# Transmembrane 9 superfamily member (TM9SF4), Chlorocebus sabaeus

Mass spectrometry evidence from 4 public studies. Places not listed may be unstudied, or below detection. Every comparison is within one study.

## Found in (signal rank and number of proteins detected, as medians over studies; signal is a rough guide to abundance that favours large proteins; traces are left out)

* COS-7 cells: #1400 of 7900 (1 study)
* Vero E6 cells: #2700 of 5100 (2 studies, 2700 to 2800)
* Vero E6 cells (Chlorocebus sabaeus with Severe acute respiratory syndrome coronavirus 2): #2600 of 4400 (3 studies, 2200 to 2700)